# Human THP-1 macrophages exposed to heat-inactivated modified vaccinia Ankara versus mock infection at 12 hours [1-229 of 459]

Modified vaccinia Ankara (MVA) is a highly attenuated vaccinia virus strain used as a smallpox and mpox vaccine; it enters human cells but cannot complete its replication cycle in them. Human THP-1 monocytic cells were turned into macrophage-like cells with PMA, then exposed to MVA that had been heated at 56 °C for 1 h. Heating leaves the virus particle to be taken up but largely blocks viral gene expression, so this comparison shows how the cells respond to the particle itself. Mock-infected cells harvested at the same time served as the control.

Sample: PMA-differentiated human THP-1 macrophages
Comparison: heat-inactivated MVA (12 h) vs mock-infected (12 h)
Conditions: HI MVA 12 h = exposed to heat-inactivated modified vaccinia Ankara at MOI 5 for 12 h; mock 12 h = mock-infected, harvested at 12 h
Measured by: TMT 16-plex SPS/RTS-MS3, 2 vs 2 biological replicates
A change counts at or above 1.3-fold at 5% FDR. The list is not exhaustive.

Of 7232 proteins compared, 254 were higher and 205 lower in “HI MVA 12 h” than in “mock 12 h”.

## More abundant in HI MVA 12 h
CXCL10 (C-X-C motif chemokine 10) from Homo sapiens: 260×, 2/2 agree, q=0.01; OPG084 (RNA helicase NPH-II) from Vaccinia virus: 170×, 2/2 agree, q=0.04; RSAD2 (S-adenosylmethionine-dependent nucleotide dehydratase RSAD2) from Homo sapiens: 110×, 2/2 agree, q=0.003; OPG135 (Virion membrane protein OPG135) from Vaccinia virus: 81×, 2/2 agree, q=0.005; ACOD1 (Cis-aconitate decarboxylase) from Homo sapiens: 68×, 2/2 agree, q=0.01; MVA115 (39kDa core protein) from Vaccinia virus: 51×, 2/2 agree, q=0.005; IFIT2 (Interferon-induced protein with tetratricopeptide repeats 2) from Homo sapiens: 36×, 2/2 agree, q=0.004; OPG054 (Serine/threonine-protein kinase 2) from Vaccinia virus: 34×, 2/2 agree, q=0.02; OPG085 (Metalloendopeptidase OPG085) from Vaccinia virus: 28×, 2/2 agree, q=0.02; MVA068 (Topoisomerase II) from Vaccinia virus: 28×, 2/2 agree, q=0.02; HERC5 (E3 ISG15--protein ligase HERC5) from Homo sapiens: 27×, 2/2 agree, q=0.005; MVA037 (IActA-like proline repeat-containing protein) from Vaccinia virus: 22×, 2/2 agree, q=0.01; OPG133 (Early transcription factor 82 kDa subunit) from Vaccinia virus: 22×, 2/2 agree, q=0.004; GBP4 (Guanylate-binding protein 4) from Homo sapiens: 21×, 2/2 agree, q=0.0001; ANGPTL4 (Angiopoietin-related protein 4) from Homo sapiens: 21×, 2/2 agree, q=0.004; RAP94 (RNA polymerase-associated transcription-specificity factor RAP94) from Vaccinia virus: 20×, 2/2 agree, q=0.007; MVA083 (25 kDa major core protein) from Vaccinia virus: 19×, 2/2 agree, q=0.004; MVA047 (11k DNA binding phosphoprotein) from Vaccinia virus: 19×, 2/2 agree, q=0.006; MVA154R (Profilin) from Vaccinia virus: 18×, 2/2 agree, q=0.04; GBP1 (Guanylate-binding protein 1) from Homo sapiens: 18×, 2/2 agree, q=0.003; ACAM3000_MVA_082 (Protein OPG097) from Vaccinia virus: 18×, 2/2 agree, q=0.02; IFIT3 (Interferon-induced protein with tetratricopeptide repeats 3) from Homo sapiens: 17×, 2/2 agree, q=0.007; OPG115 (Core protein OPG115) from Vaccinia virus: 17×, 2/2 agree, q=0.004.
OPG102 (Cap-specific mRNA (nucleoside-2'-O-)-methyltransferase) from Vaccinia virus: 17×, 2/2 agree, q=0.02; ACAM3000_MVA_121 (Major core protein 4a precursor) from Vaccinia virus: 17×, 2/2 agree, q=0.005; IDO1 (Indoleamine 2,3-dioxygenase 1) from Homo sapiens: 17×, 2/2 agree, q=0.005; MVA055 (Membrane protein) from Vaccinia virus: 16×, 2/2 agree, q=0.02; OPG075 (Glutaredoxin-1) from Vaccinia virus: 16×, 2/2 agree, q=0.04; OPG099 (Entry-fusion complex associated protein OPG095) from Vaccinia virus: 15×, 2/2 agree, q=0.01; ISG20 (Interferon-stimulated gene 20 kDa protein) from Homo sapiens: 15×, 2/2 agree, q=0.005; GBP3 (Guanylate-binding protein 3) from Homo sapiens: 15×, 2/2 agree, q=0.004; ACAM3000_MVA_085 (Virion protein) from Vaccinia virus: 14×, 2/2 agree, q=0.005; OASL (2'-5'-oligoadenylate synthase-like protein) from Homo sapiens: 14×, 2/2 agree, q=0.005; MVA077L (Assembly protein G7) from Vaccinia virus: 14×, 2/2 agree, q=0.006; MVA053 (Expressed protein with predicted Mr of 66,700) from Vaccinia virus: 13×, 2/2 agree, q=0.005; IFIT1 (Antiviral innate immune response effector IFIT1) from Homo sapiens: 13×, 2/2 agree, q=0.01; MVA114 (Major core protein 4b) from Vaccinia virus: 13×, 2/2 agree, q=0.003; GCH1 (GTP cyclohydrolase 1) from Homo sapiens: 13×, 2/2 agree, q=0.005; MVA099 (16.9k structural protein) from Vaccinia virus: 12×, 2/2 agree, q=0.004; USP18 (Ubl carboxyl-terminal hydrolase 18) from Homo sapiens: 12×, 2/2 agree, q=0.02; TRIM22 (E3 ubiquitin-protein ligase TRIM22) from Homo sapiens: 12×, 2/2 agree, q=0.01; OPG118 (Early transcription factor 70 kDa subunit) from Vaccinia virus: 11×, 2/2 agree, q=0.02; MVA091 (Protein tyrosine/serin phosphatase) from Vaccinia virus: 11×, 2/2 agree, q=0.008; MVA093 (IMV heparin binding surface protein) from Vaccinia virus: 11×, 2/2 agree, q=0.005; OPG190 (Protein OPG190) from Vaccinia virus: 10×, 2/2 agree, q=0.01; OPG113 (mRNA-capping enzyme catalytic subunit) from Vaccinia virus: 9.6×, 2/2 agree, q=0.01.
MVA138 (14k membrane protein) from Vaccinia virus: 9.4×, 2/2 agree, q=0.006; OPG094 (Entry-fusion complex protein OPG094) from Vaccinia virus: 8.7×, 2/2 agree, q=0.03; NFKBIZ (NF-kappa-B inhibitor zeta) from Homo sapiens: 8.3×, 2/2 agree, q=0.03; MVA131L (Virion membrane protein A21) from Vaccinia virus: 8×, 2/2 agree, q=0.01; NPH1 (Nucleoside triphosphatase I) from Vaccinia virus: 7.8×, 2/2 agree, q=0.005; OPG066 (DNA-directed RNA polymerase 30 kDa polypeptide) from Vaccinia virus: 7.7×, 2/2 agree, q=0.01; OPG146 (Protein OPG146) from Vaccinia virus: 7.6×, 2/2 agree, q=0.04; MVA145 (EEV glycoprotein) from Vaccinia virus: 7.2×, 2/2 agree, q=0.02; IFIH1 (Interferon-induced helicase C domain-containing protein 1) from Homo sapiens: 6.7×, 2/2 agree, q=0.005; EPSTI1 (Epithelial-stromal interaction protein 1) from Homo sapiens: 6.2×, 2/2 agree, q=0.005; MX1 (Interferon-induced GTP-binding protein Mx1) from Homo sapiens: 5.9×, 2/2 agree, q=0.04; GBP5 (Guanylate-binding protein 5) from Homo sapiens: 5.5×, 2/2 agree, q=0.005; PFN2 (Profilin-2) from Homo sapiens: 5.4×, 2/2 agree, q=0.009; PARP14 (Protein mono-ADP-ribosyltransferase PARP14) from Homo sapiens: 5.2×, 2/2 agree, q=0.01; ISG15 (Ubiquitin-like protein ISG15) from Homo sapiens: 5.1×, 2/2 agree, q=0.02; CSRP2 (Cysteine and glycine-rich protein 2) from Homo sapiens: 4.8×, 2/2 agree, q=0.02; OPG057 (Envelope phospholipase OPG057) from Vaccinia virus: 4.8×, 2/2 agree, q=0.03; SLAMF7 (SLAM family member 7) from Homo sapiens: 4.7×, 2/2 agree, q=0.03; TENT5A (Terminal nucleotidyltransferase 5A) from Homo sapiens: 4.7×, 2/2 agree, q=0.004; OPG119 (DNA-directed RNA polymerase 18 kDa subunit) from Vaccinia virus: 4.6×, 2/2 agree, q=0.005; GBP2 (Guanylate-binding protein 2) from Homo sapiens: 4.5×, 2/2 agree, q=0.003; OAS1 (2'-5'-oligoadenylate synthase 1) from Homo sapiens: 4.4×, 2/2 agree, q=0.02; CCL5 (C-C motif chemokine 5) from Homo sapiens: 4.3×, 2/2 agree, q=0.004.
SP110 (Sp110 nuclear body protein) from Homo sapiens: 4.1×, 2/2 agree, q=0.01; OPG105 (DNA-directed RNA polymerase 147 kDa polypeptide) from Vaccinia virus: 4.1×, 2/2 agree, q=0.05; DHX58 (ATP-dependent RNA helicase DHX58) from Homo sapiens: 4.1×, 2/2 agree, q=0.02; RIGI (Antiviral innate immune response receptor RIG-I) from Homo sapiens: 4.1×, 2/2 agree, q=0.02; F10 (Coagulation factor X) from Homo sapiens: 4×, 2/2 agree, q=0.01; MVA109L (mRNA-capping enzyme regulatory subunit) from Vaccinia virus: 4×, 2/2 agree, q=0.04; CCL3L1 (C-C motif chemokine 3-like 1) from Homo sapiens: 3.8×, 2/2 agree, q=0.01; SDS (L-serine dehydratase/L-threonine deaminase) from Homo sapiens: 3.8×, 2/2 agree, q=0.04; MVA025 (DNA nicking-joining enzyme) from Vaccinia virus: 3.8×, 2/2 agree, q=0.03; MVA133R (Holliday junction resolvase) from Vaccinia virus: 3.5×, 2/2 agree, q=0.005; DAPP1 (Dual adapter for phosphotyrosine and 3-phosphotyrosine and 3-phosphoinositide) from Homo sapiens: 3.5×, 2/2 agree, q=0.005; TRIM5 (Tripartite motif-containing protein 5) from Homo sapiens: 3.5×, 2/2 agree, q=0.004; DNAH9 (Dynein axonemal heavy chain 9) from Homo sapiens: 3.5×, 2/2 agree, q=0.005; LGALS3BP (Galectin-3-binding protein) from Homo sapiens: 3.4×, 2/2 agree, q=0.01; MVA088 (DNA-directed RNA polymerase subunit) from Vaccinia virus: 3.3×, 2/2 agree, q=0.04; HELZ2 (3'-5' exoribonuclease HELZ2) from Homo sapiens: 3.1×, 2/2 agree, q=0.01; IFIT5 (Interferon-induced protein with tetratricopeptide repeats 5) from Homo sapiens: 3.1×, 2/2 agree, q=0.05; NUB1 (NEDD8 ultimate buster 1) from Homo sapiens: 3.1×, 2/2 agree, q=0.004; IFITM3 (Interferon-induced transmembrane protein 3) from Homo sapiens: 3.1×, 2/2 agree, q=0.03; ATF3 (Cyclic AMP-dependent transcription factor ATF-3) from Homo sapiens: 2.9×, 2/2 agree, q=0.004; MVA106 (25k mutT-like protein) from Vaccinia virus: 2.9×, 2/2 agree, q=0.03; STAT2 (Signal transducer and activator of transcription 2) from Homo sapiens: 2.8×, 2/2 agree, q=0.02; NOCT (Nocturnin) from Homo sapiens: 2.8×, 2/2 agree, q=0.005.
CGAS (Cyclic GMP-AMP synthase) from Homo sapiens: 2.7×, 2/2 agree, q=0.003; TRANK1 (TPR and ankyrin repeat-containing protein 1) from Homo sapiens: 2.7×, 2/2 agree, q=0.005; CEBPD (CCAAT/enhancer-binding protein delta) from Homo sapiens: 2.7×, 2/2 agree, q=0.005; PHF11 (PHD finger protein 11) from Homo sapiens: 2.7×, 2/2 agree, q=0.02; PLSCR1 (Phospholipid scramblase 1) from Homo sapiens: 2.7×, 2/2 agree, q=0.04; COG6 (Conserved oligomeric Golgi complex subunit 6) from Homo sapiens: 2.6×, 2/2 agree, q=0.005; APOL2 (Apolipoprotein L2) from Homo sapiens: 2.6×, 2/2 agree, q=0.005; NADK (NAD kinase) from Homo sapiens: 2.5×, 2/2 agree, q=0.01; UBE2L6 (Ubiquitin/ISG15-conjugating enzyme E2 L6) from Homo sapiens: 2.5×, 2/2 agree, q=0.03; EPHA2 (Ephrin type-A receptor 2) from Homo sapiens: 2.5×, 2/2 agree, q=0.03; JAK2 (Tyrosine-protein kinase JAK2) from Homo sapiens: 2.5×, 2/2 agree, q=0.005; DUSP1 (Dual specificity protein phosphatase 1) from Homo sapiens: 2.4×, 2/2 agree, q=0.02; SAMD9L (Sterile alpha motif domain-containing protein 9-like) from Homo sapiens: 2.4×, 2/2 agree, q=0.04; STX11 (Syntaxin-11) from Homo sapiens: 2.4×, 2/2 agree, q=0.04; IRF9 (Interferon regulatory factor 9) from Homo sapiens: 2.4×, 2/2 agree, q=0.03; TTN (Titin) from Homo sapiens: 2.3×, 2/2 agree, q=0.01; MMP2 (72 kDa type IV collagenase) from Homo sapiens: 2.3×, 2/2 agree, q=0.02; CMPK2 (UMP-CMP kinase 2, mitochondrial) from Homo sapiens: 2.3×, 2/2 agree, q=0.03; FBXO6 (F-box only protein 6) from Homo sapiens: 2.3×, 2/2 agree, q=0.02; GAREM1 (GRB2-associated and regulator of MAPK protein 1) from Homo sapiens: 2.2×, 2/2 agree, q=0.01; EML5 (Echinoderm microtubule-associated protein-like 5) from Homo sapiens: 2.2×, 2/2 agree, q=0.03; TOP1 (DNA topoisomerase 1B) from Vaccinia virus: 2.2×, 2/2 agree, q=0.005; MVA067 (Putative 43.5k protein) from Vaccinia virus: 2.2×, 2/2 agree, q=0.02.

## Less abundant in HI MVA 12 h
JAG1: 4×, 2/2 agree, q=0.03; TNFRSF10D: 3.9×, 2/2 agree, q=0.01; MID1IP1: 3.5×, 2/2 agree, q=0.005; SPINT1: 3.3×, 2/2 agree, q=0.01; PCDHGC3: 3.1×, 2/2 agree, q=0.01; TOGARAM1: 3×, 2/2 agree, q=0.01; ABHD2: 2.8×, 2/2 agree, q=0.01; HAVCR2: 2.6×, 2/2 agree, q=0.007; SEMA7A: 2.4×, 2/2 agree, q=0.01; AMD1: 2.4×, 2/2 agree, q=0.005; ZFP36L1: 2.3×, 2/2 agree, q=0.005; GLG1: 2.3×, 2/2 agree, q=0.005; PJA2: 2.3×, 2/2 agree, q=0.008.
RAB11FIP4: 2.3×, 2/2 agree, q=0.008; NRIP3: 2.2×, 2/2 agree, q=0.01; SGK1: 2.2×, 2/2 agree, q=0.01; REST: 2.2×, 2/2 agree, q=0.01; CD4: 2.2×, 2/2 agree, q=0.04; CCND1: 2.1×, 2/2 agree, q=0.005; CXXC5: 2.1×, 2/2 agree, q=0.009; LPL: 2.1×, 2/2 agree, q=0.03; RXRA: 2.1×, 2/2 agree, q=0.04; HES1: 2×, 2/2 agree, q=0.02; DCSTAMP: 2×, 2/2 agree, q=0.008; EXO5: 2×, 2/2 agree, q=0.004; SPA17: 2×, 2/2 agree, q=0.02.
DCBLD2: 2×, 2/2 agree, q=0.04; ZFAND5: 2×, 2/2 agree, q=0.008; MILR1: 2×, 2/2 agree, q=0.02; MERTK: 1.9×, 2/2 agree, q=0.04; NFKBIE: 1.9×, 2/2 agree, q=0.008; ADAMTS8: 1.9×, 2/2 agree, q=0.05; CCNDBP1: 1.9×, 2/2 agree, q=0.02; LRR1: 1.9×, 2/2 agree, q=0.03; APLP2: 1.9×, 2/2 agree, q=0.01; LRRC42: 1.9×, 2/2 agree, q=0.05; STK17B: 1.8×, 2/2 agree, q=0.02; RBIS: 1.8×, 2/2 agree, q=0.02; EVI2A: 1.8×, 2/2 agree, q=0.02.
HSPB7: 1.8×, 2/2 agree, q=0.04; CPE: 1.8×, 2/2 agree, q=0.04; CSF1R: 1.8×, 2/2 agree, q=0.009; SDC2: 1.8×, 2/2 agree, q=0.01; SPP1: 1.8×, 2/2 agree, q=0.03; SHQ1: 1.8×, 2/2 agree, q=0.02; RUSC2: 1.7×, 2/2 agree, q=0.02; XAGE1A: 1.7×, 2/2 agree, q=0.03; MTCL2: 1.7×, 2/2 agree, q=0.01; FNIP1: 1.7×, 2/2 agree, q=0.01; SEZ6L2: 1.7×, 2/2 agree, q=0.04; RNF166: 1.7×, 2/2 agree, q=0.02; IFFO1: 1.7×, 2/2 agree, q=0.03.
LBH: 1.7×, 2/2 agree, q=0.03; LAMC1: 1.7×, 2/2 agree, q=0.01; DUSP14: 1.7×, 2/2 agree, q=0.03; RBM18: 1.7×, 2/2 agree, q=0.02; ZFAND6: 1.7×, 2/2 agree, q=0.04; SLX9: 1.7×, 2/2 agree, q=0.02; IGF2R: 1.7×, 2/2 agree, q=0.005; TOB2: 1.7×, 2/2 agree, q=0.03; SMTN: 1.7×, 2/2 agree, q=0.02; CCDC137: 1.7×, 2/2 agree, q=0.04; EID1: 1.7×, 2/2 agree, q=0.04; C1orf198: 1.7×, 2/2 agree, q=0.02; DUSP6: 1.7×, 2/2 agree, q=0.02.
LRIG2: 1.7×, 2/2 agree, q=0.02; SINHCAF: 1.6×, 2/2 agree, q=0.03; PAM: 1.6×, 2/2 agree, q=0.03; IVNS1ABP: 1.6×, 2/2 agree, q=0.006; ZKSCAN1: 1.6×, 2/2 agree, q=0.03; GLRX5: 1.6×, 2/2 agree, q=0.05; RTL8C: 1.6×, 2/2 agree, q=0.03; RGS1: 1.6×, 2/2 agree, q=0.006; GPC1: 1.6×, 2/2 agree, q=0.04; BBLN: 1.6×, 2/2 agree, q=0.05; BCL6: 1.6×, 2/2 agree, q=0.02; SNAPC3: 1.6×, 2/2 agree, q=0.02; DERPC: 1.6×, 2/2 agree, q=0.03.
SERPINE1: 1.6×, 2/2 agree, q=0.04; SREBF2: 1.6×, 2/2 agree, q=0.02; QSOX1: 1.6×, 2/2 agree, q=0.02; IFITM10: 1.6×, 2/2 agree, q=0.03; PROSER3: 1.6×, 2/2 agree, q=0.03; VLDLR: 1.6×, 2/2 agree, q=0.02; CD93: 1.6×, 2/2 agree, q=0.04; GABARAPL2: 1.6×, 2/2 agree, q=0.03; UBL5: 1.6×, 2/2 agree, q=0.03; NEU1: 1.6×, 2/2 agree, q=0.02; C1orf43: 1.6×, 2/2 agree, q=0.02; SIGLEC9: 1.6×, 2/2 agree, q=0.03; MED8: 1.6×, 2/2 agree, q=0.01.
HDAC5: 1.6×, 2/2 agree, q=0.02; MARCHF6: 1.6×, 2/2 agree, q=0.02; MMP9: 1.6×, 2/2 agree, q=0.04; COL6A2: 1.5×, 2/2 agree, q=0.02; NRGN: 1.5×, 2/2 agree, q=0.05; MIER2: 1.5×, 2/2 agree, q=0.03; TAF7: 1.5×, 2/2 agree, q=0.04; XYLT1: 1.5×, 2/2 agree, q=0.03; CPD: 1.5×, 2/2 agree, q=0.009; SH3BP5: 1.5×, 2/2 agree, q=0.02; ZNF593: 1.5×, 2/2 agree, q=0.02; NR2C1: 1.5×, 2/2 agree, q=0.04; RNF8: 1.5×, 2/2 agree, q=0.02.
C14orf119: 1.5×, 2/2 agree, q=0.01; SLCO2B1: 1.5×, 2/2 agree, q=0.04; KDM5B: 1.5×, 2/2 agree, q=0.02; PLXNA3: 1.5×, 2/2 agree, q=0.05; ST14: 1.5×, 2/2 agree, q=0.04; TBKBP1: 1.5×, 2/2 agree, q=0.03; LRP1: 1.5×, 2/2 agree, q=0.01; GLT8D1: 1.5×, 2/2 agree, q=0.03; STX6: 1.5×, 2/2 agree, q=0.03; SIRPA: 1.5×, 2/2 agree, q=0.02.

Interferon-stimulated and inflammatory proteins dominate the host increases: CXCL10, RSAD2 (viperin), IFIT2, IFIT3, HERC5, GBP1, GBP4, IDO1, MX1 and the itaconate-producing enzyme ACOD1. Most of the viral proteins detected, such as the core proteins, the RNA helicase NPH-II, RAP94, the early transcription factor subunit and topoisomerase, are packaged in the virion, so they may come from incoming particles rather than from new viral synthesis.